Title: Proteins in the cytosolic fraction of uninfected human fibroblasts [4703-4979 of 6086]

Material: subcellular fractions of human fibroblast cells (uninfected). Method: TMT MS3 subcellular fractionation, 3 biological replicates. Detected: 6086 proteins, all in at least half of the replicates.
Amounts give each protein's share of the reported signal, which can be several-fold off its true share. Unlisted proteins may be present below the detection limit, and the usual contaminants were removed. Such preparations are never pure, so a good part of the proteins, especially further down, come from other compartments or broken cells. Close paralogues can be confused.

Rank	Gene	Accession	Name	Share (ppm)	Detected in	Usual location
4703	PLCH1	Q4KWH8	1-phosphatidylinositol 4,5-bisphosphate phosphodiesterase eta-1	20	3/3	cytoplasm and membrane
4704	TOMM20	Q15388	Mitochondrial import receptor subunit TOM20 homolog	20	3/3	mitochondrion
4705	PDZD8	Q8NEN9	PDZ domain-containing protein 8	20	3/3	endoplasmic reticulum
4706	TMEM131	Q92545	Transmembrane protein 131	20	3/3	membrane
4707	QSOX1	O00391	Sulfhydryl oxidase 1	20	3/3	Golgi and secreted
4708	TAF5L	O75529	TAF5-like RNA polymerase II p300/CBP-associated factor-associated factor 65 kDa subunit 5L	20	3/3	nucleus
4709	HTRA2	O43464	Serine protease HTRA2, mitochondrial	20	3/3	mitochondrion and endoplasmic reticulum
4710	BST1	Q10588	ADP-ribosyl cyclase/cyclic ADP-ribose hydrolase 2	20	3/3	cell membrane
4711	ORC5	O43913	Origin recognition complex subunit 5	20	3/3	nucleus and chromosome
4712	ID3	Q02535	DNA-binding protein inhibitor ID-3	20	3/3	nucleus
4713	TONSL	Q96HA7	Tonsoku-like protein	20	3/3	nucleus and chromosome
4714	BCL2L12	Q9HB09	Bcl-2-like protein 12	20	3/3	
4715	CLEC11A	Q9Y240	C-type lectin domain family 11 member A	20	3/3	cytoplasm and secreted
4716	TIMM13	Q9Y5L4	Mitochondrial import inner membrane translocase subunit Tim13	20	3/3	mitochondrion
4717	SNTB1	Q13884	Beta-1-syntrophin	20	3/3	cell membrane and sarcolemma
4718	SNCA	P37840	Alpha-synuclein	20	2/3	cytoplasm and membrane
4719	RAD54B	Q9Y620	DNA repair and recombination protein RAD54B	20	3/3	nucleus
4720	FLCN	Q8NFG4	Folliculin	20	3/3	lysosome and cytoplasm
4721	IP6K1	Q92551	Inositol hexakisphosphate kinase 1	20	3/3	cytoplasm and nucleus
4722	CENPK	Q9BS16	Centromere protein K	20	3/3	nucleus and chromosome
4723	MTA3	Q9BTC8	Metastasis-associated protein MTA3	20	3/3	nucleus and cytoplasm
4724	KGD4	P82909	Alpha-ketoglutarate dehydrogenase component 4	20	3/3	mitochondrion
4725	PCCA	P05165	Propionyl-CoA carboxylase alpha chain, mitochondrial	20	3/3	mitochondrion
4726	SPINDOC	Q9BUA3	Spindlin interactor and repressor of chromatin-binding protein	20	3/3	nucleus and chromosome
4727	SNTA1	Q13424	Alpha-1-syntrophin	20	3/3	cell membrane and sarcolemma
4728	PCDHGB4	Q9UN71	Protocadherin gamma-B4	20	3/3	cell membrane
4729	RNPS1	Q15287	RNA-binding protein with serine-rich domain 1	20	3/3	nucleus and cytoplasm
4730	GORASP1	Q9BQQ3	Golgi reassembly-stacking protein 1	20	3/3	Golgi and endoplasmic reticulum
4731	SECISBP2	Q96T21	Selenocysteine insertion sequence-binding protein 2	20	3/3	nucleus and mitochondrion
4732	DECR2	Q9NUI1	Peroxisomal 2,4-dienoyl-CoA reductase [(3E)-enoyl-CoA-producing]	20	3/3	peroxisome
4733	CYP2U1	Q7Z449	Cytochrome P450 2U1	20	3/3	endoplasmic reticulum and microsome membrane
4734	MNAT1	P51948	CDK-activating kinase assembly factor MAT1	20	3/3	nucleus
4735	TAF4	O00268	Transcription initiation factor TFIID subunit 4	20	3/3	nucleus
4736	MAB21L1	Q13394	Putative nucleotidyltransferase MAB21L1	20	3/3	nucleus
4737	BNIP1	Q12981	Vesicle transport protein SEC20	20	3/3	endoplasmic reticulum and mitochondrion
4738	PREB	Q9HCU5	Guanine nucleotide-exchange factor SEC12	20	3/3	endoplasmic reticulum and nucleus
4739	PMS1	P54277	PMS1 protein homolog 1	20	3/3	nucleus
4740	DESI2	Q9BSY9	Deubiquitinase DESI2	20	3/3	cytoplasm
4741	HECTD4	Q9Y4D8	Probable E3 ubiquitin-protein ligase HECTD4	20	3/3	membrane
4742	CPNE7	Q9UBL6	Copine-7	20	3/3	cytoplasm and nucleus
4743	USP36	Q9P275	Ubiquitin carboxyl-terminal hydrolase 36	20	3/3	nucleus and nucleolus
4744	RTN4IP1	Q8WWV3	NAD(P)H oxidoreductase RTN4IP1, mitochondrial	20	3/3	mitochondrion
4745	KIAA0319L	Q8IZA0	Dyslexia-associated protein KIAA0319-like protein	20	3/3	cytoplasmic granule membrane and Golgi
4746	RREB1	Q92766	Ras-responsive element-binding protein 1	20	3/3	nucleus
4747	BRD3	Q15059	Bromodomain-containing protein 3	20	3/3	nucleus and chromosome
4748	P4HTM	Q9NXG6	Transmembrane prolyl 4-hydroxylase	20	3/3	endoplasmic reticulum
4749	ZFYVE26	Q68DK2	Zinc finger FYVE domain-containing protein 26	20	3/3	cytoplasm and cytoskeleton
4750	RNASET2	O00584	Ribonuclease T2	20	3/3	secreted and lysosome
4751	AMD1	P17707	S-adenosylmethionine decarboxylase proenzyme	20	2/3	
4752	REL	Q04864	Proto-oncogene c-Rel	20	3/3	nucleus
4753	ALG13	Q9NP73	UDP-N-acetylglucosamine transferase subunit ALG13	20	3/3	endoplasmic reticulum
4754	FADS3	Q9Y5Q0	Fatty acid desaturase 3	20	3/3	endoplasmic reticulum
4755	TRAF3IP2	O43734	E3 ubiquitin ligase TRAF3IP2	20	3/3	
4756	SRBD1	Q8N5C6	S1 RNA-binding domain-containing protein 1	20	3/3	
4757	RAP2C	Q9Y3L5	Ras-related protein Rap-2c	20	3/3	cytoplasm and recycling endosome membrane
4758	ALG5	Q9Y673	Dolichyl-phosphate beta-glucosyltransferase	20	3/3	endoplasmic reticulum
4759	LDLRAP1	Q5SW96	Low density lipoprotein receptor adapter protein 1	20	3/3	cytoplasm
4760	KXD1	Q9BQD3	KxDL motif-containing protein 1	20	3/3	lysosome
4761	TPBG	Q13641	Trophoblast glycoprotein	20	3/3	cell membrane
4762	LRRC57	Q8N9N7	Leucine-rich repeat-containing protein 57	20	3/3	membrane
4763	DDX28	Q9NUL7	Probable ATP-dependent RNA helicase DDX28	20	3/3	nucleus and mitochondrion
4764	MRPS26	Q9BYN8	Small ribosomal subunit protein mS26	20	3/3	mitochondrion
4765	POLDIP2	Q9Y2S7	Polymerase delta-interacting protein 2	20	3/3	mitochondrion and nucleus
4766	BAIAP2L1	Q9UHR4	BAR/IMD domain-containing adapter protein 2-like 1	20	3/3	cytoplasm and cytoskeleton
4767	DDX55	Q8NHQ9	ATP-dependent RNA helicase DDX55	20	3/3	nucleus and nucleoplasm
4768	AGA	P20933	N(4)-(beta-N-acetylglucosaminyl)-L-asparaginase	20	3/3	lysosome
4769	ELL2	O00472	RNA polymerase II elongation factor ELL2	20	3/3	nucleus
4770	ZNF668	Q96K58	Zinc finger protein 668	20	3/3	nucleus
4771	ARRB2	P32121	Beta-arrestin-2	20	3/3	cytoplasm and nucleus
4772	CNTROB	Q8N137	Centrobin	20	3/3	cytoplasm and cytoskeleton
4773	ATG9A	Q7Z3C6	Autophagy-related protein 9A	20	3/3	preautophagosomal structure membrane and cytoplasmic vesicle
4774	TEX264	Q9Y6I9	Testis-expressed protein 264	20	3/3	endoplasmic reticulum and cytoplasmic vesicle
4775	ATP9A	O75110	Probable phospholipid-transporting ATPase IIA	20	3/3	early endosome membrane and recycling endosome membrane
4776	GORAB	Q5T7V8	RAB6-interacting golgin	20	3/3	cytoplasm and Golgi
4777	AEBP1	Q8IUX7	Adipocyte enhancer-binding protein 1	20	3/3	secreted and cytoplasm
4778	RING1	Q06587	E3 ubiquitin-protein ligase RING1	20	3/3	nucleus
4779	MRPS30	Q9NP92	Large ribosomal subunit protein mL65	20	3/3	mitochondrion
4780	NUDT16	Q96DE0	U8 snoRNA-decapping enzyme	20	3/3	nucleus and nucleoplasm
4781	TULP3	O75386	Tubby-related protein 3	20	3/3	nucleus and cell membrane
4782	PPHLN1	Q8NEY8	Periphilin-1	20	3/3	nucleus and cytoplasm
4783	TYK2	P29597	Non-receptor tyrosine-protein kinase TYK2	19	3/3	
4784	ERICH1	Q86X53	Glutamate-rich protein 1	19	3/3	
4785	SUV39H1	O43463	Histone-lysine N-methyltransferase SUV39H1	19	3/3	nucleus and nucleoplasm
4786	RAB24	Q969Q5	Ras-related protein Rab-24	19	3/3	cytoplasm and cytosol
4787	DNAL1	Q4LDG9	Dynein axonemal light chain 1	19	3/3	cytoplasm and cytoskeleton
4788	DDRGK1	Q96HY6	DDRGK domain-containing protein 1	19	3/3	endoplasmic reticulum
4789	SP1	P08047	Transcription factor Sp1	19	3/3	nucleus and cytoplasm
4790	BCKDHA	P12694	2-oxoisovalerate dehydrogenase subunit alpha, mitochondrial	19	3/3	mitochondrion
4791	SEMA3D	O95025	Semaphorin-3D	19	3/3	secreted
4792	NHP2	Q9NX24	H/ACA ribonucleoprotein complex subunit 2	19	3/3	nucleus and nucleolus
4793	WIPF1	O43516	WAS/WASL-interacting protein family member 1	19	3/3	cytoplasmic vesicle and cytoplasm
4794	ANKRD11	Q6UB99	Ankyrin repeat domain-containing protein 11	19	3/3	nucleus
4795	AK4	P27144	Adenylate kinase 4, mitochondrial	19	3/3	mitochondrion
4796	ARL13B	Q3SXY8	ADP-ribosylation factor-like protein 13B	19	3/3	cell projection and cilium membrane
4797	GOSR1	O95249	Golgi SNAP receptor complex member 1	19	3/3	Golgi
4798	ZCCHC24	Q8N2G6	Zinc finger CCHC domain-containing protein 24	19	3/3	
4799	MRPL19	P49406	Large ribosomal subunit protein bL19m	19	3/3	mitochondrion
4800	IDUA	P35475	Alpha-L-iduronidase	19	3/3	lysosome
4801	IQSEC2	Q5JU85	IQ motif and SEC7 domain-containing protein 2	19	3/3	cytoplasm
4802	HERC6	Q8IVU3	Probable E3 ubiquitin-protein ligase HERC6	19	3/3	cytoplasm and cytosol
4803	ISCU	Q9H1K1	Iron-sulfur cluster assembly enzyme ISCU	19	3/3	mitochondrion and cytoplasm
4804	NDST1	P52848	Bifunctional heparan sulfate N-deacetylase/N-sulfotransferase 1	19	3/3	Golgi
4805	TNFAIP8	O95379	Tumor necrosis factor alpha-induced protein 8	19	3/3	cytoplasm
4806	IFT88	Q13099	Intraflagellar transport protein 88 homolog	19	3/3	cytoplasm and cytoskeleton
4807	MELK	Q14680	Maternal embryonic leucine zipper kinase	19	3/3	cell membrane
4808	OLFML3	Q9NRN5	Olfactomedin-like protein 3	19	3/3	secreted
4809	TASOR2	Q5VWN6	Protein TASOR 2	19	3/3	
4810	NT5DC2	Q9H857	5'-nucleotidase domain-containing protein 2	19	3/3	cytoplasm
4811	MRPS25	P82663	Small ribosomal subunit protein mS25	19	3/3	mitochondrion
4812	EXT2	Q93063	Exostosin-2	19	3/3	Golgi and endoplasmic reticulum
4813	CCNT1	O60563	Cyclin-T1	19	3/3	nucleus
4814	INTS14	Q96SY0	Integrator complex subunit 14	19	3/3	nucleus
4815	RABL2A	Q9UBK7	Rab-like protein 2A	19	3/3	
4816	CUSTOS	Q96C57	Protein CUSTOS	19	3/3	nucleus
4817	BRCA2	P51587	Breast cancer type 2 susceptibility protein	19	3/3	nucleus and cytoplasm
4818	SLFN14	P0C7P3	Protein SLFN14	19	3/3	nucleus
4819	SYTL4	Q96C24	Synaptotagmin-like protein 4	19	3/3	membrane and cell membrane
4820	RDH14	Q9HBH5	Retinol dehydrogenase 14	19	3/3	
4821	CEP76	Q8TAP6	Centrosomal protein of 76 kDa	19	3/3	cytoplasm and cytoskeleton
4822	TACO1	Q9BSH4	Translational activator of cytochrome c oxidase 1	19	3/3	mitochondrion
4823	FUCA1	P04066	Tissue alpha-L-fucosidase	19	3/3	lysosome
4824	NDUFB7	P17568	NADH dehydrogenase [ubiquinone] 1 beta subcomplex subunit 7	19	3/3	mitochondrion
4825	GTF2A2	P52657	Transcription initiation factor IIA subunit 2	19	3/3	nucleus
4826	PNMA2	Q9UL42	Paraneoplastic antigen Ma2	19	3/3	nucleus and nucleolus
4827	MTCH2	Q9Y6C9	Mitochondrial carrier homolog 2	19	3/3	mitochondrion
4828	FUT8	Q9BYC5	Alpha-(1,6)-fucosyltransferase	19	3/3	Golgi
4829	SMURF1	Q9HCE7	E3 ubiquitin-protein ligase SMURF1	19	3/3	cytoplasm and cell membrane
4830	RXRB	P28702	Retinoic acid receptor RXR-beta	19	3/3	nucleus and cytoplasm
4831	KLHL7	Q8IXQ5	Kelch-like protein 7	19	3/3	nucleus and cytoplasm
4832	NDUFB5	O43674	NADH dehydrogenase [ubiquinone] 1 beta subcomplex subunit 5, mitochondrial	19	3/3	mitochondrion
4833	CMTR2	Q8IYT2	Cap-specific mRNA (nucleoside-2'-O-)-methyltransferase 2	19	3/3	nucleus and cytoplasm
4834	COL8A1	P27658	Collagen alpha-1(VIII) chain	19	3/3	secreted and extracellular space
4835	HSDL1	Q3SXM5	Inactive hydroxysteroid dehydrogenase-like protein 1	19	3/3	mitochondrion
4836	ABL1	P00519	Tyrosine-protein kinase ABL1	19	3/3	cytoplasm and cytoskeleton
4837	TANC2	Q9HCD6	Protein TANC2	19	3/3	cell projection and dendritic spine
4838	VTI1B	Q9UEU0	Vesicle transport through interaction with t-SNAREs homolog 1B	19	3/3	early endosome membrane and late endosome membrane
4839	GUSB	P08236	Beta-glucuronidase	19	3/3	lysosome
4840	SSR4	P51571	Translocon-associated protein subunit delta	19	3/3	endoplasmic reticulum
4841	SYNJ2BP	P57105	Synaptojanin-2-binding protein	19	3/3	mitochondrion
4842	PYGO2	Q9BRQ0	Pygopus homolog 2	19	3/3	nucleus
4843	HAX1	O00165	HCLS1-associated protein X-1	19	3/3	mitochondrion and endoplasmic reticulum
4844	DCHS1	Q96JQ0	Protocadherin-16	19	3/3	cell membrane
4845	MPG	P29372	DNA-3-methyladenine glycosylase	19	3/3	cytoplasm and mitochondrion
4846	ZFC3H1	O60293	Zinc finger C3H1 domain-containing protein	19	3/3	nucleus
4847	TTC21B	Q7Z4L5	Tetratricopeptide repeat protein 21B	19	3/3	cytoplasm and cytoskeleton
4848	CSPP1	Q1MSJ5	Centrosome and spindle pole-associated protein 1	19	3/3	cytoplasm and cytoskeleton
4849	MRPL17	Q9NRX2	Large ribosomal subunit protein bL17m	19	3/3	mitochondrion
4850	RIOX2	Q8IUF8	Ribosomal oxygenase 2	19	3/3	nucleus and nucleolus
4851	ATP9B	O43861	Probable phospholipid-transporting ATPase IIB	19	3/3	Golgi
4852	IMP3	Q9NV31	U3 small nucleolar ribonucleoprotein protein IMP3	19	3/3	nucleus and nucleolus
4853	BBS7	Q8IWZ6	BBSome complex member BBS7	19	3/3	cell projection and cilium membrane
4854	PMS2	P54278	Mismatch repair endonuclease PMS2	19	3/3	nucleus
4855	COL7A1	Q02388	Collagen alpha-1(VII) chain	19	3/3	secreted and extracellular space
4856	ADAM12	O43184	Disintegrin and metalloproteinase domain-containing protein 12	19	3/3	cell membrane and secreted
4857	CPSF4	O95639	Cleavage and polyadenylation specificity factor subunit 4	19	3/3	nucleus
4858	DCAF15	Q66K64	DDB1- and CUL4-associated factor 15	18	3/3	
4859	POT1	Q9NUX5	Protection of telomeres protein 1	18	3/3	nucleus and chromosome
4860	TRPC4	Q9UBN4	Short transient receptor potential channel 4	18	3/3	cell membrane
4861	ATP5IF1	Q9UII2	ATPase inhibitor, mitochondrial	18	3/3	mitochondrion
4862	CTBS	Q01459	Di-N-acetylchitobiase	18	3/3	lysosome
4863	LAMP2	P13473	Lysosome-associated membrane glycoprotein 2	18	3/3	lysosome and endosome membrane
4864	TIMP1	P01033	Metalloproteinase inhibitor 1	18	3/3	secreted
4865	POLK	Q9UBT6	DNA polymerase kappa	18	3/3	nucleus
4866	SIAE	Q9HAT2	Sialate O-acetylesterase	18	3/3	lysosome and cytoplasm
4867	FHIP1B	Q8N612	FHF complex subunit HOOK-interacting protein 1B	18	3/3	
4868	SQLE	Q14534	Squalene monooxygenase	18	3/3	microsome membrane and endoplasmic reticulum
4869	TECPR1	Q7Z6L1	Tectonin beta-propeller repeat-containing protein 1	18	3/3	cytoplasmic vesicle and autophagosome membrane
4870	POLI	Q9UNA4	DNA polymerase iota	18	3/3	nucleus
4871	ITPR1	Q14643	Inositol 1,4,5-trisphosphate-gated calcium channel ITPR1	18	3/3	endoplasmic reticulum and cytoplasmic vesicle
4872	FERMT1	Q9BQL6	Fermitin family homolog 1	18	3/3	cytoplasm and cytoskeleton
4873	NUDT11	Q96G61	Diphosphoinositol polyphosphate phosphohydrolase 3-beta	18	3/3	cytoplasm
4874	MGRN1	O60291	E3 ubiquitin-protein ligase MGRN1	18	3/3	early endosome and cytoplasm
4875	KIF3C	O14782	Kinesin-like protein KIF3C	18	3/3	cytoplasm and cytoskeleton
4876	ATXN1	P54253	Ataxin-1	18	3/3	cytoplasm and nucleus
4877	AFAP1L1	Q8TED9	Actin filament-associated protein 1-like 1	18	3/3	cytoplasm and cell projection
4878	CWC25	Q9NXE8	Pre-mRNA-splicing factor CWC25 homolog	18	3/3	nucleus
4879	ENTPD4	Q9Y227	Ectonucleoside triphosphate diphosphohydrolase 4	18	3/3	cytoplasmic vesicle and autophagosome membrane
4880	DSTYK	Q6XUX3	Dual serine/threonine and tyrosine protein kinase	18	3/3	cytoplasm and cell membrane
4881	NEU1	Q99519	Sialidase-1	18	3/3	lysosome and cell membrane
4882	ALG2	Q9H553	Alpha-1,3/1,6-mannosyltransferase ALG2	18	3/3	endoplasmic reticulum
4883	RANBP10	Q6VN20	Ran-binding protein 10	18	3/3	cytoplasm and cytosol
4884	PHRF1	Q9P1Y6	PHD and RING finger domain-containing protein 1	18	3/3	
4885	ACAD8	Q9UKU7	Isobutyryl-CoA dehydrogenase, mitochondrial	18	3/3	mitochondrion
4886	SLC25A20	O43772	Mitochondrial carnitine/acylcarnitine carrier protein	18	3/3	mitochondrion
4887	PHF10	Q8WUB8	PHD finger protein 10	18	3/3	nucleus
4888	POLE2	P56282	DNA polymerase epsilon subunit 2	18	3/3	nucleus
4889	SNAPC4	Q5SXM2	snRNA-activating protein complex subunit 4	18	3/3	nucleus
4890	FZD6	O60353	Frizzled-6	18	3/3	membrane and cell membrane
4891	ODR4	Q5SWX8	Protein odr-4 homolog	18	3/3	membrane
4892	DHODH	Q02127	Dihydroorotate dehydrogenase (quinone), mitochondrial	18	3/3	mitochondrion
4893	PCCB	P05166	Propionyl-CoA carboxylase beta chain, mitochondrial	18	3/3	mitochondrion
4894	MTCH1	Q9NZJ7	Mitochondrial carrier homolog 1	18	3/3	mitochondrion
4895	SIRT5	Q9NXA8	NAD-dependent protein deacylase sirtuin-5, mitochondrial	18	3/3	mitochondrion and cytoplasm
4896	BLTP3A	Q6BDS2	Bridge-like lipid transfer protein family member 3A	18	3/3	late endosome
4897	RWDD2B	P57060	RWD domain-containing protein 2B	18	2/3	
4898	SNX30	Q5VWJ9	Sorting nexin-30	18	3/3	early endosome membrane
4899	PRRX1	P54821	Paired mesoderm homeobox protein 1	18	3/3	nucleus
4900	CCDC59	Q9P031	Thyroid transcription factor 1-associated protein 26	18	3/3	nucleus
4901	SCAMP4	Q969E2	Secretory carrier-associated membrane protein 4	18	3/3	membrane
4902	PRAF2	O60831	PRA1 family protein 2	18	3/3	endosome membrane
4903	TGFB2	P61812	Transforming growth factor beta-2 proprotein	18	3/3	secreted and extracellular space
4904	CDCA5	Q96FF9	Sororin	18	3/3	nucleus and chromosome
4905	SKA2	Q8WVK7	Spindle and kinetochore-associated protein 2	18	3/3	cytoplasm and cytoskeleton
4906	COX6B1	P14854	Cytochrome c oxidase subunit 6B1	18	3/3	mitochondrion
4907	PKMYT1	Q99640	Membrane-associated tyrosine- and threonine-specific cdc2-inhibitory kinase	18	3/3	endoplasmic reticulum and Golgi
4908	XXYLT1	Q8NBI6	Xyloside xylosyltransferase 1	18	3/3	endoplasmic reticulum
4909	MBD4	O95243	Methyl-CpG-binding domain protein 4	18	3/3	nucleus
4910	SNX19	Q92543	Sorting nexin-19	18	3/3	early endosome membrane and cytoplasmic vesicle membrane
4911	FOXP4	Q8IVH2	Forkhead box protein P4	18	3/3	nucleus
4912	LETM2	Q2VYF4	LETM1 domain-containing protein LETM2, mitochondrial	18	3/3	mitochondrion
4913	DHRS4	Q9BTZ2	Dehydrogenase/reductase SDR family member 4	18	3/3	peroxisome and nucleus
4914	NCOA6	Q14686	Nuclear receptor coactivator 6	18	3/3	nucleus
4915	GPR107	Q5VW38	Protein GPR107	18	3/3	cell membrane and Golgi
4916	FOXK2	Q01167	Forkhead box protein K2	18	3/3	nucleus and cytoplasm
4917	OXNAD1	Q96HP4	Oxidoreductase NAD-binding domain-containing protein 1	18	3/3	
4918	CELF2	O95319	CUGBP Elav-like family member 2	18	3/3	nucleus and cytoplasm
4919	IGFBP4	P22692	Insulin-like growth factor-binding protein 4	18	3/3	secreted
4920	COL5A3	P25940	Collagen alpha-3(V) chain	18	3/3	secreted and extracellular space
4921	ATF7	P17544	Cyclic AMP-dependent transcription factor ATF-7	18	3/3	nucleus and nucleoplasm
4922	GMEB1	Q9Y692	Glucocorticoid modulatory element-binding protein 1	18	3/3	nucleus and cytoplasm
4923	MRPS11	P82912	Small ribosomal subunit protein uS11m	18	3/3	mitochondrion
4924	PPP3R2	Q96LZ3	Calcineurin subunit B type 2	18	3/3	mitochondrion
4925	GM2A	P17900	Ganglioside GM2 activator	18	3/3	lysosome
4926	L3MBTL3	Q96JM7	Lethal(3)malignant brain tumor-like protein 3	18	3/3	nucleus
4927	GPR108	Q9NPR9	Protein GPR108	18	3/3	Golgi
4928	PHLDA1	Q8WV24	Pleckstrin homology-like domain family A member 1	18	3/3	cytoplasm and cytoplasmic vesicle
4929	NLRX1	Q86UT6	NLR family member X1	18	3/3	mitochondrion
4930	B4GALT1	P15291	Beta-1,4-galactosyltransferase 1	18	3/3	Golgi and cell membrane
4931	CHCHD4	Q8N4Q1	Mitochondrial intermembrane space import and assembly protein 40	18	3/3	mitochondrion
4932	ARHGEF10L	Q9HCE6	Rho guanine nucleotide exchange factor 10-like protein	18	2/3	cytoplasm
4933	GPX7	Q96SL4	Glutathione peroxidase 7	18	3/3	secreted
4934	KLHDC2	Q9Y2U9	Kelch domain-containing protein 2	18	3/3	nucleus
4935	RPAIN	Q86UA6	RPA-interacting protein	18	2/3	cytoplasm and nucleus
4936	ACOT8	O14734	Acyl-coenzyme A thioesterase 8	17	3/3	peroxisome
4937	POLR3K	Q9Y2Y1	DNA-directed RNA polymerase III subunit RPC10	17	3/3	nucleus
4938	URB1	O60287	Nucleolar pre-ribosomal-associated protein 1	17	3/3	nucleus and nucleolus
4939	NFATC1	O95644	Nuclear factor of activated T-cells, cytoplasmic 1	17	2/3	cytoplasm and nucleus
4940	UTP3	Q9NQZ2	Something about silencing protein 10	17	3/3	nucleus and nucleolus
4941	DNAJB14	Q8TBM8	DnaJ homolog subfamily B member 14	17	3/3	endoplasmic reticulum and nucleus
4942	SLC8A1	P32418	Sodium/calcium exchanger 1	17	3/3	cell membrane
4943	INTS5	Q6P9B9	Integrator complex subunit 5	17	3/3	nucleus and cytoplasm
4944	PTGR3	Q8N4Q0	Prostaglandin reductase 3	17	3/3	peroxisome
4945	MAK16	Q9BXY0	Protein MAK16 homolog	17	3/3	nucleus and nucleolus
4946	SLC27A1	Q6PCB7	Long-chain fatty acid transport protein 1	17	3/3	cell membrane and endomembrane system
4947	HS2ST1	Q7LGA3	Heparan sulfate 2-O-sulfotransferase 1	17	3/3	Golgi
4948	LMAN2L	Q9H0V9	VIP36-like protein	17	3/3	endoplasmic reticulum and Golgi
4949	PIP5K1A	Q99755	Phosphatidylinositol 4-phosphate 5-kinase type-1 alpha	17	3/3	cell membrane and cytoplasm
4950	SPAG1	Q07617	Sperm-associated antigen 1	17	3/3	cytoplasm and dynein axonemal particle
4951	ZNF280C	Q8ND82	Zinc finger protein 280C	17	3/3	nucleus
4952	VMA12	Q8N511	Vacuolar ATPase assembly protein VMA12	17	3/3	cytoplasmic vesicle and copi-coated vesicle membrane
4953	BPHL	Q86WA6	Serine hydrolase BPHL	17	3/3	mitochondrion
4954	HSCB	Q8IWL3	Iron-sulfur cluster co-chaperone protein HscB	17	3/3	cytoplasm and mitochondrion
4955	EMSY	Q7Z589	BRCA2-interacting transcriptional repressor EMSY	17	3/3	nucleus
4956	RC3H2	Q9HBD1	Roquin-2	17	3/3	cytoplasm and p-body
4957	INPP5A	Q14642	Inositol polyphosphate-5-phosphatase A	17	3/3	cell membrane and cell projection
4958	CCBE1	Q6UXH8	Collagen and calcium-binding EGF domain-containing protein 1	17	3/3	secreted
4959	FBXW11	Q9UKB1	F-box/WD repeat-containing protein 11	17	3/3	cytoplasm and nucleus
4960	RRP36	Q96EU6	Ribosomal RNA processing protein 36 homolog	17	3/3	nucleus and nucleolus
4961	LRP8	Q14114	Low-density lipoprotein receptor-related protein 8	17	3/3	cell membrane and secreted
4962	ALMS1	Q8TCU4	Centrosome-associated protein ALMS1	17	3/3	cytoplasm and cytoskeleton
4963	ANGEL2	Q5VTE6	Protein angel homolog 2	17	3/3	
4964	PDHX	O00330	Pyruvate dehydrogenase protein X component, mitochondrial	17	3/3	mitochondrion
4965	DCN	P07585	Decorin	17	3/3	secreted and extracellular space
4966	DKK3	Q9UBP4	Dickkopf-related protein 3	17	3/3	secreted
4967	BCL2L13	Q9BXK5	Bcl-2-like protein 13	17	3/3	mitochondrion and nucleus
4968	GTPBP10	A4D1E9	GTP-binding protein 10	17	3/3	nucleus and nucleolus
4969	MIEF1	Q9NQG6	Mitochondrial dynamics protein MIEF1	17	3/3	mitochondrion
4970	CFAP410	O43822	Cilia- and flagella-associated protein 410	17	3/3	mitochondrion and cytoplasm
4971	ACTR6	Q9GZN1	Actin-related protein 6	17	3/3	cytoplasm and cytoskeleton
4972	ERCC1	P07992	DNA excision repair protein ERCC-1	17	3/3	nucleus and cytoplasm
4973	CCN3	P48745	CCN family member 3	17	3/3	secreted and cytoplasm
4974	CHST3	Q7LGC8	Carbohydrate sulfotransferase 3	17	3/3	Golgi
4975	ZNF800	Q2TB10	Zinc finger protein 800	17	3/3	nucleus
4976	ARFRP1	Q13795	ADP-ribosylation factor-related protein 1	17	3/3	Golgi
4977	UBTD2	Q8WUN7	Ubiquitin domain-containing protein 2	17	3/3	cytoplasm
4978	TIMMDC1	Q9NPL8	Complex I assembly factor TIMMDC1, mitochondrial	17	3/3	mitochondrion
4979	DDX60L	Q5H9U9	Probable ATP-dependent RNA helicase DDX60-like	17	3/3	